Homo sapiens Actin-related protein 5 (ACTR5)

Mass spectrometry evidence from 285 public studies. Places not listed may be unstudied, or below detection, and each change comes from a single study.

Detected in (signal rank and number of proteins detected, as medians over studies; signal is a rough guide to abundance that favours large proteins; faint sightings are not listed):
- Merkel cell carcinoma xenograft tumor (Homo sapiens with Mus musculus) [#88 of 11000 (1 study)]
- prostate tumor orthograft (Homo sapiens with Mus musculus) [#1000 of 3100 (1 study)]
- ovarian tumor [#2300 of 8900 (1 study)]
- cardiac organoids [#2100 of 6600 (1 study)]
- BJ-5ta cells [#2300 of 6400 (1 study)]
- cultured breast cell line [#2600 of 6900 (1 study)]
- embryoid bodies [#2600 of 7200 (1 study)]
- NT2-D1 cells [#2200 of 4800 (1 study)]
- HUVEC-CS cells [#2500 of 5900 (1 study)]
- LS1034 cells [#3000 of 7900 (1 study)]
- 1321N1 cells [#3500 of 11000 (1 study)]
- HGEK-16 gingival keratinocytes [#1900 of 3100 (1 study)]
- Ramos cells [#2900 of 6600 (3 studies, 2400 to 3800)]
- HGEK-16 gingival keratinocytes (Homo sapiens with Aggregatibacter aphrophilus) [#2100 of 3300 (1 study)]
- SNU-C5 cells (Homo sapiens with Escherichia coli) [#3400 of 9100 (1 study)]
- SCaBER cells [#2700 of 5400 (1 study)]
- pleura [#2800 of 5500 (1 study)]
- HGEK-16 gingival keratinocytes (Homo sapiens with Aggregatibacter aphrophilus with Aggregatibacter actinomycetemcomitans) [#2200 of 3300 (1 study)]
- DAOY cells [#2900 of 5900 (2 studies, 1100 to 4700)]
- SNU-C5 cells [#3400 of 8000 (1 study)]
- LS180 cells [#4000 of 11000 (1 study)]
- T-ALL cells [#3300 of 7500 (1 study)]
- neural progenitor cells [#3300 of 7500 (2 studies, 2800 to 3800)]
- SW480 cells [#3400 of 7900 (5 studies, 3000 to 4300)]
- hematopoietic stem cells [#2300 of 3500 (1 study)]
- Flp-In T-REx 293 cells [#3600 of 8300 (1 study)]
- articular chondrocytes [#3400 of 7200 (1 study)]
- SW620 cells [#3500 of 7300 (2 studies, 3400 to 3500)]
- RC-K8 cells [#3600 of 7800 (1 study)]
- EA.hy926 cells [#3600 of 7900 (2 studies, 3600 to 3700)]
- imBMEP-A cells [#2400 of 3500 (1 study)]
- MOLT-4 cells [#2900 of 5000 (1 study)]
- CHME3 cells [#2600 of 3800 (1 study)]
- HaCaT cells (Homo sapiens with Human alphaherpesvirus 1) [#3200 of 5800 (1 study)]
- OVCAR-8 cells [#3300 of 6300 (2 studies, 2600 to 4100)]
- LM2 cells [#3600 of 7400 (1 study)]
- SK-N-BE(2) cells [#3700 of 7600 (1 study)]
- soleus muscle [#3200 of 5800 (1 study)]
- KYSE-270 cells [#3900 of 8300 (1 study)]
- CD8+ CAR-T cells [#3500 of 6400 (1 study)]
- OE33 cells [#3200 of 5500 (1 study)]
- KM12L4a cells [#3300 of 5600 (1 study)]
- GSC456 glioblastoma stem cells [#3600 of 7000 (1 study)]
- SK-MEL-28 cells [#4500 of 11000 (1 study)]
- DLD-1 cells [#3900 of 7800 (4 studies, 1800 to 5200)]
- CD34+ hematopoietic stem/progenitor cells [#3700 of 7000 (1 study)]
- breast [#3800 of 7300 (1 study)]
- HBEC3-KT cells [#3000 of 4600 (1 study)]
- Caco-2 cells [#3400 of 5800 (2 studies, 2500 to 4300)]
- MCF10A cells [#3800 of 7300 (2 studies, 2700 to 4900)]
- HCT116 cells [#3700 of 6700 (14 studies, middle half 3500 to 4200)]
- WaGa cells (Homo sapiens with Merkel cell polyomavirus) [#2900 of 4200 (1 study)]
- MDA-MB-468 cells [#4700 of 11000 (1 study)]
- HT-29 cells [#4100 of 8300 (4 studies, 2100 to 6200)]
- Jurkat cells [#4000 of 7700 (5 studies, 3000 to 5600)]
- RKO cells [#3800 of 7100 (4 studies, 3100 to 4800)]
- iPSC-derived cardiomyocytes [#4200 of 8600 (2 studies, 3200 to 5200)]
- A549 cells [#4100 of 7900 (9 studies, middle half 3200 to 5300)]
- HMC3 cells [#4100 of 8100 (2 studies, 3900 to 4300)]
- NALM-6 cells [#4100 of 8100 (1 study)]
- COR-L24 cells [#4200 of 8500 (1 study)]
- naive T cells [#3400 of 5400 (1 study)]
- A375 cells [#4100 of 8000 (3 studies, 3900 to 4800)]
- U2OS cells [#4000 of 7600 (7 studies, 2900 to 5600)]
- KM12C cells [#3800 of 6800 (1 study)]
- HL-60 cells [#3500 of 5600 (2 studies, 3000 to 4000)]
- HEK293T cells [#4100 of 7700 (12 studies, middle half 3400 to 5000)]
- foreskin fibroblasts [#4000 of 7200 (1 study)]
- colorectal tumor [#4700 of 10000 (1 study)]
- jejunal enteroids [#3800 of 6700 (1 study)]
- JJN-3 cells [#4300 of 8400 (1 study)]
- SK-MEL-239 cells [#3200 of 4700 (1 study)]
- SH-SY5Y cells [#4500 of 9000 (6 studies, 3000 to 6000)]
- TEX cells [#3900 of 6800 (1 study)]
- PSN1 cells [#4500 of 8900 (1 study)]
- SW1990 cells [#4000 of 7000 (1 study)]
- tumor pericytes [#3600 of 5600 (1 study)]
- 293T cells [#4100 of 7600 (1 study)]
- CD4+ T cells [#4200 of 7700 (2 studies, 4000 to 4400)]
- NCI-H1568 cells [#4000 of 7200 (1 study)]
- HepG2 cells [#4300 of 8000 (10 studies, middle half 4000 to 4800)]
- THP-1 macrophages [#4000 of 7100 (1 study)]
- BLM cells [#4200 of 7700 (1 study)]
- 293T cells (Homo sapiens with Severe acute respiratory syndrome coronavirus 2) [#4200 of 7600 (1 study)]
- AsPC-1 cells [#3900 of 6700 (1 study)]
- THP-1 cells [#3900 of 6700 (2 studies, 3200 to 4700)]
- prostate cancer cells [#4700 of 9600 (1 study)]
- SKOV3-IP1 cells [#3800 of 6300 (1 study)]
- OCI-Ly1 cells [#4300 of 7900 (1 study)]
- MD55A3 cells [#4200 of 7700 (1 study)]
- THP-1 macrophages (Homo sapiens with Vaccinia virus) [#4100 of 7200 (1 study)]
- K562 cells [#4000 of 7000 (8 studies, middle half 3800 to 4800)]
- SU.86.86 cells [#4300 of 7900 (1 study)]
- MV4-11 cells [#4400 of 8400 (2 studies, 3800 to 5100)]
- embryonic stem cells [#4400 of 8100 (4 studies, 3600 to 5800)]
- Mast97 cells [#4600 of 8700 (1 study)]
- MM.1S cells [#4300 of 7600 (2 studies, 3200 to 5400)]
- KCNR cells [#4600 of 8700 (1 study)]
- Huh7 cells (Homo sapiens with Severe acute respiratory syndrome coronavirus 2) [#4300 of 7600 (1 study)]
- LS174T cells [#3800 of 6000 (1 study)]
- NCI-H2030 cells [#4400 of 7900 (1 study)]
- HAP1 cells [#4300 of 7400 (6 studies, 3200 to 5000)]
- MAST109 cells [#4600 of 8700 (1 study)]
- Caco-2 cells (Homo sapiens with Severe acute respiratory syndrome coronavirus 2) [#3900 of 6100 (2 studies, 3300 to 4500)]
- SaOS-2 cells [#4200 of 7000 (1 study)]
- transplanted colon organoids [#4100 of 6700 (1 study)]
- LP-1 cells [#4500 of 8100 (1 study)]
- MDA-MB-231 cells [#4000 of 6300 (10 studies, middle half 2900 to 4800)]
- KM12SM cells [#4100 of 6700 (1 study)]
- MCF-7 cells [#4300 of 7400 (7 studies, 2100 to 5500)]
- MIA PaCa-2 cells [#4100 of 6500 (4 studies, 2800 to 4700)]
- colorectal cancer organoids [#4000 of 6300 (2 studies, 3900 to 4200)]
- U937 cells [#3700 of 5400 (2 studies, 3000 to 4400)]
- A549-ACE2 cells [#4000 of 6300 (1 study)]
- A549-ACE2 cells (Homo sapiens with Severe acute respiratory syndrome coronavirus 2) [#4100 of 6300 (1 study)]
- lymphoma cell lines [#4900 of 9100 (1 study)]
- GAMG cells [#4400 of 7400 (1 study)]
- luminal progenitor cells [#4000 of 5800 (1 study)]
- K029A cells [#4200 of 6600 (1 study)]
- induced pluripotent stem cells [#4600 of 7800 (12 studies, middle half 3700 to 4900)]
- JeKo-1 cells [#3900 of 5500 (1 study)]
- cervical squamous cell carcinoma cells [#4200 of 6300 (1 study)]
- GP2d cells [#4300 of 6700 (1 study)]
- HEK293 cells [#4600 of 7700 (14 studies, middle half 4200 to 4900)]
- A431 cells [#4700 of 8000 (2 studies, 4100 to 5300)]
- U1 cells (Homo sapiens with Human immunodeficiency virus 1) [#4200 of 6400 (1 study)]
- trophectoderm-like cells [#4900 of 8600 (1 study)]
- PL-21 cells [#4000 of 5700 (1 study)]
- OPM-2 cells [#4800 of 8100 (1 study)]
- LNCaP AI cells [#4400 of 6700 (1 study)]
- neural stem cells [#4900 of 8400 (2 studies, 4300 to 5500)]
- induced neurons [#4800 of 8100 (2 studies, 3800 to 5900)]
- SUM159PT cells [#4300 of 6400 (2 studies, 3500 to 5000)]
- iPSC-derived midbrain progenitor cells [#4400 of 6700 (1 study)]
- SK-MEL-147 cells [#4800 of 8000 (1 study)]
- pancreatic neuroendocrine neoplasm [#4500 of 7000 (1 study)]
- NCI-H929 cells [#5000 of 8500 (1 study)]
- OECM-1 cells [#4400 of 6700 (1 study)]
- cancer cell lines [#4400 of 6600 (1 study)]
- leukemic stem/progenitor cells [#4800 of 7800 (1 study)]
- Calu-3 cells [#4700 of 7400 (2 studies, 4300 to 5100)]
- PANC-1 cells [#4700 of 7200 (4 studies, 3900 to 5500)]
- cerebral organoids [#4900 of 7800 (1 study)]
- PC-3 cells [#4800 of 7600 (3 studies, 2500 to 6300)]
- OV231 cells [#4700 of 7200 (1 study)]
- A549 cells (Homo sapiens with Influenza A virus) [#5100 of 8600 (1 study)]
- Calu-3 cells (Homo sapiens with Severe acute respiratory syndrome coronavirus 2) [#4800 of 7500 (2 studies, 4400 to 5200)]
- Huh7 cells [#4900 of 7900 (6 studies, 4300 to 5700)]
- HaCaT cells [#5100 of 8400 (3 studies, 3200 to 5900)]
- TT cells [#5000 of 8100 (1 study)]
- N/TERT-1 keratinocytes [#4700 of 6900 (1 study)]
- HT-1080 cells [#5200 of 8500 (2 studies, 5000 to 5500)]
- SK-MEL-2 cells [#5100 of 8000 (1 study)]
- VCaP cells [#4800 of 7100 (1 study)]
- BT-20 cells [#5100 of 8100 (1 study)]
- cultured cancer cells [#5200 of 8300 (1 study)]
- HMy2.C1R cells [#5000 of 7700 (1 study)]
- U-87 MG cells [#4900 of 7400 (1 study)]
- colon organoids [#5000 of 7500 (1 study)]
- medulloblastoma [#5000 of 7700 (2 studies, 4600 to 5500)]
- mobilized peripheral blood CD34+ cells [#5200 of 8300 (1 study)]
- SW1463 cells [#5400 of 8600 (1 study)]
- QBI-293 cells [#4800 of 7000 (1 study)]
- iPSC-derived dopaminergic neurons [#5500 of 8800 (1 study)]
- osteosarcoma cells [#4900 of 7100 (1 study)]
- giant cell tumor of bone cells [#4900 of 7000 (1 study)]
- H441 cells [#5100 of 7600 (1 study)]
- iPSC-derived neuronal cells [#5100 of 7600 (1 study)]
- ARPE-19 cells [#5300 of 8300 (1 study)]
- BT-549 cells [#5100 of 7500 (1 study)]
- glioma stem cells [#5400 of 8500 (2 studies, 4900 to 6000)]
- mammary xenograft tumor (Homo sapiens with Mus musculus) [#5400 of 8100 (1 study)]
- NCI-H1975 cells [#5300 of 7900 (1 study)]
- Flp-In 293 cells [#5200 of 7700 (1 study)]
- gastric cancer cell lines [#5200 of 7500 (1 study)]
- mesenchymal stem cells [#5200 of 7500 (1 study)]
- LPS141 cells [#5500 of 8200 (1 study)]
- head and neck squamous cell carcinoma tumor [#5800 of 9200 (1 study)]
- kidney tubular epithelial cells [#5800 of 9200 (1 study)]
- medulloblastoma tumor [#5600 of 8300 (1 study)]
- OVCAR-3 cells [#5700 of 8700 (2 studies, 4900 to 6500)]
- iPSC-derived macrophages [#5900 of 9100 (1 study)]
- iPSC-derived neural cells [#5700 of 8300 (1 study)]
- D283 Med cells [#6200 of 9600 (1 study)]
- T-REx-293 cells [#6100 of 8900 (1 study)]

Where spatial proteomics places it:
- nucleus [U2OS cells, iNeurons]
- cytosol [U2OS cells]

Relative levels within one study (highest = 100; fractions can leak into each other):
- SK-BR-3 cells 100, HCC1569 cells 98, HCC1937 cells 66, LCC2 cells 64, down to BT-549 cells 56
- induced pluripotent stem cells 100, embryoid bodies 91, foreskin fibroblasts 52
- HT-29 cells 100, induced pluripotent stem cells 77, RKO cells 43
- KYSE-270 cells 100, COR-L24 cells 93, SU.86.86 cells 73, TT cells 44
- HEK293T cells 100, CAL-33 cells 69, Jurkat cells 52, SK-N-AS cells 46
- HLE cells 100, HLF cells 99, HepG2 cells 66, HuH-6 cells 66, down to SNU-182 cells 14
- HLE cells 100, HLF cells 99, HepG2 cells 67, Huh-6 cells 66, down to SNU-182 cells 14
- fractions of neural stem cells: nucleus 100, whole 40, cytosol 36

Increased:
- primary human brain astrocytes cultured from healthy cortical tissue; HIV-1 and SARS-CoV-2 co-infection vs mock: 1.3-fold (n=3)
- crude chromatin fraction of human HEK293 cells; heat shock vs control: 2.4-fold (n=3)
- crude chromatin fraction of human HEK293 cells; heat shock followed by recovery vs control: 1.9-fold (n=3)
- human LM3 hepatocellular carcinoma cells; MALAT1 knockdown vs negative control: 2.9-fold (n=3)

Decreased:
- human 22Rv1 prostate cancer cells vs human RWPE-1 benign prostate epithelial cells; 22Rv1 prostate cancer cells vs benign RWPE-1 cells, both in MEM: 2.7-fold (n=3)
- human A375 melanoma cells; vemurafenib (24 h) vs untreated: 1.6-fold (n=3)
- human A549 lung adenocarcinoma cells; bleomycin (60 ug/mL, 72 h) vs DMSO control: 1.5-fold (n=5)
- surgically resected breast tissue from patients with triple-negative breast cancer; triple-negative breast tumor vs matched adjacent non-tumor tissue: 2.1-fold (n=9)
- cultured human cells; covalent PIN1 inhibitor CL41 vs DMSO: 1.4-fold (n=2)
- embryoid bodies differentiated from human HS980 embryonic stem cells vs human HS980 embryonic stem cells; embryoid body differentiation vs undifferentiated stem cells: 1.4-fold (n=3)
- human GSC456 glioblastoma stem cells; YRDC knockdown vs control knockdown, both in high threonine medium: 1.3-fold (n=4)
- human HCC827 lung adenocarcinoma cells; gefitinib-resistant HCC827/GR vs parental HCC827: 1.7-fold (n=3)
- human HCCLM3 hepatocellular carcinoma cells; TGFB1 (10 ng/mL, 48 h) vs untreated: 1.5-fold (n=3)
- human HEK293 cells; ATP5F1B knockout vs wild type: 1.9-fold (n=3)
- human HEK293T cells; HBO1 overexpression vs empty vector: quantified only in vector control (n=3)
- human HEK293T cells; DMAC1 knockout vs wild type: 1.8-fold (n=3)
- human HL-60 clone 15 cells; sodium butyrate plus IL-5 (5 days) vs undifferentiated: 2.3-fold (n=4)
- human HT-1080 cells; PSTK knockout vs wild type, both treated with BSO: 1.6-fold (n=5)
- human Huh7.5 hepatoma cells transduced with lentivirus; Zika virus infection vs mock, in empty-vector control cells: 2.3-fold (n=4)
- NP-40-soluble fraction of human IMR90 lung fibroblasts; replicative senescent vs proliferative: 1.6-fold (n=4)
- induced hepatocytes differentiated from human iPSCs in culture vs human induced pluripotent stem cells; induced hepatocytes vs iPSCs, both control: quantified only in iPSC control (n=5)
- H9 human embryonic stem cells differentiating into induced neurons by NGN2 induction; day 1 vs day 0 of neuronal differentiation: 1.3-fold (n=2)
- H9 human embryonic stem cells differentiating into induced neurons by NGN2 induction; day 4 vs day 0 of neuronal differentiation: 1.5-fold (n=2)
- H9 human embryonic stem cells differentiating into induced neurons by NGN2 induction; day 6 vs day 0 of neuronal differentiation: 1.7-fold (n=2)
- H9 human embryonic stem cells differentiating into induced neurons by NGN2 induction; day 8 vs day 0 of neuronal differentiation: 1.9-fold (n=2); this study has 2 more such comparisons
- human iPSC-derived cells carrying doxycycline-inducible NGN2, cultured feeder-free; day 7 of neuronal induction vs undifferentiated iPSCs: 2.1-fold (n=3)
- human iPSC-derived cells carrying doxycycline-inducible NGN2, cultured feeder-free; day 14 of neuronal induction vs undifferentiated iPSCs: 2.2-fold (n=3)
- human iPSC-derived cardiomyocytes; day 60 vs day 5 of maturation, wild type: 4.7-fold (n=3)
- human iPSC-derived endothelial cells vs human induced pluripotent stem cells; iPSC-derived endothelial cells (day 21) vs undifferentiated iPSCs: 3.9-fold (n=3)
- human induced pluripotent stem cells differentiated into keratinocytes in culture; day 17 of differentiation vs day 0: 1.6-fold (n=5)
- human KOLF2.1J iPSCs differentiated into neurons in culture; day 7 of neuronal differentiation vs undifferentiated iPSCs: 1.8-fold (n=5)
- human KOLF2.1J iPSCs differentiated into neurons in culture; day 10 of neuronal differentiation vs undifferentiated iPSCs: 2.1-fold (n=5)
- human KOLF2.1J iPSCs differentiated into neurons in culture; day 14 of neuronal differentiation vs undifferentiated iPSCs: 2.3-fold (n=5)
- human KOLF2.1J iPSCs differentiated into neurons in culture; day 21 of neuronal differentiation vs undifferentiated iPSCs: 2.4-fold (n=5)
- human KOLF2.1J iPSCs differentiated into neurons in culture; day 28 of neuronal differentiation vs undifferentiated iPSCs: 2.7-fold (n=5)
- human Ff-I01 iPSCs differentiated into hepatocyte-like cells in 2D culture; day 11 of differentiation vs day 0 iPSCs: 1.6-fold (n=3)
- human Ff-I01 iPSCs differentiated into hepatocyte-like cells in 2D culture; day 13 of differentiation vs day 0 iPSCs: 2.1-fold (n=3)
- human Ff-I01 iPSCs differentiated into hepatocyte-like cells in 2D culture; day 21 of differentiation vs day 0 iPSCs: 3.1-fold (n=3)
- human jejunal enteroids derived from adult stem cells; basal-out suspension culture vs Matrigel culture, both in differentiation medium for 6 days: 1.8-fold (n=4)
- human jejunal enteroids derived from adult stem cells; apical-out suspension culture vs Matrigel culture, both in differentiation medium for 6 days: 3.6-fold (n=4)
- NP-40-soluble proteins of human K562 cells; heat shock (0 h recovery) vs mock shock: 1.6-fold (n=3)
- NP-40-soluble proteins of human K562 cells; heat shock (1 h recovery) vs mock shock: 1.9-fold (n=3)
- NP-40-soluble proteins of human K562 cells; heat shock (2 h recovery) vs mock shock: 1.6-fold (n=3)
- human LNCaP prostate cancer cells vs human RWPE-1 benign prostate epithelial cells; LNCaP prostate cancer cells vs benign RWPE-1 cells, both in MEM: 1.9-fold (n=3)
- human LUHMES cells differentiated towards neurons in culture; day 15 of differentiation vs day 0, wild type: 2.5-fold (n=3)
- human MCF7 breast cancer cells; long-term estrogen-deprived (LTED) vs parental, both serum-starved and unstimulated: 1.9-fold (n=3)
- human MDA-MB-231 breast cancer cells; palbociclib (7 days) vs DMSO, in serum-containing medium: 1.8-fold (n=2)
- human MDA-MB-231 breast cancer cells; palbociclib (7 days) vs DMSO, serum-free medium for the last 24 h: 1.7-fold (n=3)
- human MDA-MB-231 triple-negative breast cancer cells; radioresistant vs parental (radiosensitive): 1.7-fold (n=3)
- human PC3 prostate cancer cells vs human RWPE-1 benign prostate epithelial cells; PC3 prostate cancer cells vs benign RWPE-1 cells, both in MEM: 1.8-fold (n=3)
- human PC3 cells; compound T (48 h) vs DMSO: 1.5-fold (n=3)
- human ReNcell neural stem cells differentiated into neurons; day 8 vs day 0 of neuronal induction, 2D culture: 1.6-fold (n=2)
- human ReNcell neural stem cells differentiated into neurons; day 18 vs day 0 of neuronal induction, 2D culture: 1.7-fold (n=2)
- human SH-SY5Y neuroblastoma cells; retinoic acid in 10% FBS for 6 days vs undifferentiated: 1.7-fold (n=3)
- human SH-SY5Y neuroblastoma cells; retinoic acid then retinoic acid plus TPA in 10% FBS for 6 days vs undifferentiated: 1.9-fold (n=3)
- human SH-SY5Y neuroblastoma cells; retinoic acid in 3% FBS for 6 days vs undifferentiated: 3.3-fold (n=3)
- human SH-SY5Y neuroblastoma cells; retinoic acid then retinoic acid plus TPA in 3% FBS for 6 days vs undifferentiated: 2.2-fold (n=3)
- human U251 glioblastoma cells under continuous temozolomide treatment; temozolomide for 6 days vs untreated: 1.8-fold (n=5)
- human UM-Chor1 chordoma cells expressing Cas9; TBXT-inhibiting DARPin D4 vs control DARPin E3_5, both with non-targeting sgRNA: 1.9-fold (n=3)

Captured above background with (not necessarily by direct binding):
- immunoprecipitates from human JJN3 myeloma cells; anti-DCAF1 pull-down vs IgG pull-down, VPR08 (300)-treated cells: 3.3-fold (n=3)

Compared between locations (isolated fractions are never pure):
- Homo sapiens CD4+ T cells; nucleus vs cytosol, resting cells: 2.2-fold higher (n=3)
- Homo sapiens; fibroblasts vs iPSCs: 1.9-fold lower (n=3)
- Homo sapiens; foreskin fibroblasts vs HS980 embryonic stem cells: 1.7-fold lower (n=3)
- Homo sapiens HEK293F cells; nuclear fraction vs cytoplasmic fraction: 5.1-fold higher (n=4)
- Homo sapiens; HepG2 cells vs PH5CH hepatocytes: 1.7-fold higher (n=3)
- Homo sapiens; HLE cells vs PH5CH hepatocytes: 2.5-fold higher (n=3)
- human neural stem cells; nucleus vs whole cell input: 2.5-fold higher (n=4)
- human neural stem cells; nucleus vs cytosol: 2.7-fold higher (n=4)
- Homo sapiens; RKO cells vs iPSCs: 1.8-fold lower (n=3)

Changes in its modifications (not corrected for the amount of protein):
- S76 phosphorylation (Q9H9F9): human SU-DHL-4 cells; additional 10% serum (10 min) vs untreated: 8.5-fold lower (n=4)